Proteome of untreated patient-derived human Ewing sarcoma cells in culture [1-214 of 7308]

Ewing sarcoma is an aggressive bone and soft-tissue cancer of children and young adults. These cells were derived from a patient tumour and kept in culture without any drug for 24 hours before lysis. They served as the untreated reference in a study of BACE2 (beta-secretase 2), a membrane protease the authors found expressed in this cancer.

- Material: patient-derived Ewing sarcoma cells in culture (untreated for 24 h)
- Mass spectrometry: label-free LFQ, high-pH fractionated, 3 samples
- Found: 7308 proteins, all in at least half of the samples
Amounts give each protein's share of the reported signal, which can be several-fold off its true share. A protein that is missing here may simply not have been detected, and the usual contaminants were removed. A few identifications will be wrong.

1. ACTB [P60709] | 2.8%
2. GAPDH [P04406] | 2%
3. TUBA1B [P68363] | 1.7%
4. TUBB4B [P68371] | 1.5%
5. ENO1 [P06733] | 1.5%
6. H2BC21/H2BC3/H2BC17/… [Q16778] | 1.4%
7. VIM [P08670] | 1.3%
8. GLG1 [Q92896] | 1.3%
9. EEF1A1/EEF1A1P5 [P68104] | 1.2%
10. HSPA8 [P11142] | 1%
11. HSP90AA1 [P07900] | 0.92%
12. ALDOA [P04075] | 0.84%
13. HSP90B1 [P14625] | 0.83%
14. PKM [P14618] | 0.71%
15. TPI1 [P60174] | 0.69%
16. HNRNPA2B1 [P22626] | 0.69%
17. H4C1 [P62805] | 0.67%
18. CLTC [Q00610] | 0.64%
19. FASN [P49327] | 0.63%
20. HNRNPK [P61978] | 0.62%
21. EEF2 [P13639] | 0.61%
22. PPIA [P62937] | 0.59%
23. YWHAE [P62258] | 0.58%
24. LDHA [P00338] | 0.54%
25. LDHB [P07195] | 0.52%
26. H3C15 [Q71DI3] | 0.52%
27. P4HB [P07237] | 0.46%
28. H2AC14/H2AC12/H2AJ/… [Q99878] | 0.45%
29. FLNA [P21333] | 0.44%
30. HSPD1 [P10809] | 0.43%
31. HSP90AB1 [P08238] | 0.42%
32. MSN [P26038] | 0.41%
33. HNRNPA1 [P09651] | 0.4%
34. NPM1 [P06748] | 0.37%
35. STMN1 [P16949] | 0.37%
36. GANAB [Q14697] | 0.36%
37. PRDX1 [Q06830] | 0.35%
38. CALR [P27797] | 0.34%
39. LMNA [P02545] | 0.32%
40. GSTP1 [P09211] | 0.32%
41. SORD [Q00796] | 0.32%
42. TSPAN8 [P19075] | 0.31%
43. CFL1 [P23528] | 0.31%
44. HNRNPM [P52272] | 0.31%
45. VCP [P55072] | 0.31%
46. MYH9 [P35579] | 0.3%
47. PGK1 [P00558] | 0.3%
48. PDIA3 [P30101] | 0.28%
49. PRKDC [P78527] | 0.28%
50. ACTN4 [O43707] | 0.27%
51. CCT8 [P50990] | 0.26%
52. HLA-A [P04439] | 0.26%
53. HNRNPU [Q00839] | 0.26%
54. NCL [P19338] | 0.26%
55. HSPA5 [P11021] | 0.25%
56. YWHAZ [P63104] | 0.25%
57. AKAP12 [Q02952] | 0.25%
58. CAV1 [Q03135] | 0.25%
59. AARS1 [P49588] | 0.24%
60. HSPA9 [P38646] | 0.24%
61. SFPQ [P23246] | 0.24%
62. HNRNPC [G3V4C1] | 0.24%
63. HNRNPL [P14866] | 0.24%
64. NME1-NME2 [Q32Q12] | 0.24%
65. ATP5F1A [P25705] | 0.23%
66. TPM3 [A0A087WWU8] | 0.23%
67. PLEC [Q15149] | 0.22%
68. DYNC1H1 [Q14204] | 0.22%
69. HNRNPH1 [P31943] | 0.22%
70. PCBP2 [Q15366] | 0.21%
71. MDH2 [P40926] | 0.2%
72. TLN1 [Q9Y490] | 0.2%
73. RAN [P62826] | 0.2%
74. CCT2 [P78371] | 0.2%
75. ATP5F1B [P06576] | 0.2%
76. PA2G4 [Q9UQ80] | 0.19%
77. CAP1 [Q01518] | 0.19%
78. TUBB [P07437] | 0.19%
79. PRKCSH [P14314] | 0.19%
80. UBA1 [P22314] | 0.19%
81. EEF1G [P26641] | 0.18%
82. ANXA2 [P07355] | 0.18%
83. ACLY [P53396] | 0.18%
84. TCP1 [P17987] | 0.17%
85. NONO [Q15233] | 0.17%
86. EIF4A1 [P60842] | 0.17%
87. HSPE1-MOB4 [S4R3N1] | 0.16%
88. EZR [P15311] | 0.16%
89. CCT4 [P50991] | 0.16%
90. DHX9 [Q08211] | 0.16%
91. RACK1 [P63244] | 0.16%
92. CCT3 [P49368] | 0.16%
93. KPNB1 [Q14974] | 0.16%
94. CSE1L [P55060] | 0.16%
95. STIP1 [P31948] | 0.15%
96. PARK7 [Q99497] | 0.15%
97. PFN1 [P07737] | 0.15%
98. NUDC [Q9Y266] | 0.15%
99. DPYSL2 [Q16555] | 0.15%
100. TRIM28 [Q13263] | 0.15%
101. FKBP4 [Q02790] | 0.14%
102. PEBP1 [P30086] | 0.14%
103. XRCC5 [P13010] | 0.14%
104. DDX39B [Q13838] | 0.14%
105. HSPA4 [P34932] | 0.14%
106. RPS27A [P62979] | 0.14%
107. TUFM [P49411] | 0.14%
108. YARS1 [P54577] | 0.14%
109. PTBP1 [P26599] | 0.14%
110. FN1 [P02751] | 0.13%
111. MIF [P14174] | 0.13%
112. IQGAP1 [P46940] | 0.13%
113. CCT5 [P48643] | 0.13%
114. AHCY [P23526] | 0.13%
115. HNRNPD [Q14103] | 0.13%
116. EPB41L2 [O43491] | 0.13%
117. RPLP1 [P05386] | 0.13%
118. GPI [P06744] | 0.13%
119. RPL3 [P39023] | 0.13%
120. BASP1 [P80723] | 0.13%
121. SET [Q01105] | 0.13%
122. TXN [P10599] | 0.13%
123. RPS4X [P62701] | 0.12%
124. PPP2R1A [P30153] | 0.12%
125. EPRS1 [P07814] | 0.12%
126. PGD [P52209] | 0.12%
127. LMNB1 [P20700] | 0.12%
128. CCT7 [Q99832] | 0.12%
129. PABPC1 [P11940] | 0.12%
130. YWHAQ [P27348] | 0.12%
131. MDH1 [P40925] | 0.12%
132. AHNAK [Q09666] | 0.12%
133. ACTC1/ACTA1 [P68032] | 0.12%
134. B2M [P61769] | 0.12%
135. HNRNPA3 [P51991] | 0.11%
136. RPS7 [P62081] | 0.11%
137. ILF3 [Q12906] | 0.11%
138. GNB1 [P62873] | 0.11%
139. ARHGDIA [P52565] | 0.11%
140. RPS3 [P23396] | 0.11%
141. GCN1 [Q92616] | 0.11%
142. RPL4 [P36578] | 0.11%
143. PDIA4 [P13667] | 0.11%
144. HLA-B [P01889] | 0.11%
145. XRCC6 [P12956] | 0.11%
146. RPL13 [P26373] | 0.11%
147. CANX [P27824] | 0.11%
148. NASP [P49321] | 0.11%
149. CD99 [P14209] | 0.11%
150. RPS3A [P61247] | 0.1%
151. EIF5A/EIF5AL1 [P63241] | 0.1%
152. CCT6A [P40227] | 0.1%
153. TRIM4 [Q9C037] | 0.1%
154. RPSA [P08865] | 0.1%
155. FABP5 [Q01469] | 0.1%
156. KHSRP [Q92945] | 0.1%
157. LRPPRC [P42704] | 0.1%
158. USP5 [P45974] | 0.1%
159. MATR3 [A8MXP9] | 0.1%
160. VDAC1 [P21796] | 0.1%
161. ANXA1 [P04083] | 0.1%
162. ENPEP [Q07075] | 0.1%
163. RPLP2 [P05387] | 0.1%
164. YWHAB [P31946] | 0.1%
165. NUMA1 [Q14980] | 0.1%
166. ATP1A1 [P05023] | 0.099%
167. DDX5 [P17844] | 0.099%
168. UGT3A2 [Q3SY77] | 0.097%
169. TMSB4X [P62328] | 0.096%
170. SEPTIN7 [Q16181] | 0.096%
171. ACAT2 [Q9BWD1] | 0.095%
172. SPTAN1 [Q13813] | 0.094%
173. RPLP0/RPLP0P6 [P05388] | 0.094%
174. PHB1 [P35232] | 0.094%
175. CS [O75390] | 0.094%
176. PGAM1 [P18669] | 0.093%
177. YBX1 [P67809] | 0.093%
178. PCBP1 [Q15365] | 0.093%
179. FSCN1 [Q16658] | 0.092%
180. CAND1 [Q86VP6] | 0.092%
181. PRDX2 [P32119] | 0.092%
182. YWHAG [P61981] | 0.091%
183. RPL30 [P62888] | 0.091%
184. PARP1 [P09874] | 0.091%
185. SLC25A6 [P12236] | 0.091%
186. RBBP4 [Q09028] | 0.09%
187. H1-2 [P16403] | 0.088%
188. HLA-C [P10321] | 0.087%
189. FDPS [P14324] | 0.087%
190. MCM3 [P25205] | 0.085%
191. SOD1 [P00441] | 0.085%
192. CALU [O43852] | 0.085%
193. RRBP1 [Q9P2E9] | 0.084%
194. RPL10 [P27635] | 0.084%
195. FH [P07954] | 0.084%
196. HNRNPR [O43390] | 0.084%
197. RBMX [P38159] | 0.084%
198. IMMT [Q16891] | 0.083%
199. SLC25A3 [Q00325] | 0.083%
200. HYOU1 [Q9Y4L1] | 0.082%
201. PSMA1 [P25786] | 0.082%
202. PSME1 [Q06323] | 0.082%
203. BLTP3A [Q6BDS2] | 0.082%
204. LGALS1 [P09382] | 0.082%
205. GOT2 [P00505] | 0.081%
206. PPIB [P23284] | 0.081%
207. SIRPA/SIRPB1 [P78324] | 0.081%
208. VCL [P18206] | 0.081%
209. RPS19 [P39019] | 0.081%
210. NAP1L1 [P55209] | 0.08%
211. TFRC [P02786] | 0.08%
212. DBI [P07108] | 0.079%
213. EEF1D [E9PRY8] | 0.079%
214. PDIA6 [Q15084] | 0.079%

Cytoskeletal proteins, glycolytic enzymes, chaperones and histones lead the list, as expected for a whole-cell lysate of proliferating cultured cells. Vimentin ranks high, which fits the mesenchymal character of Ewing sarcoma. Golgi apparatus protein 1 and tetraspanin-8 are notably abundant.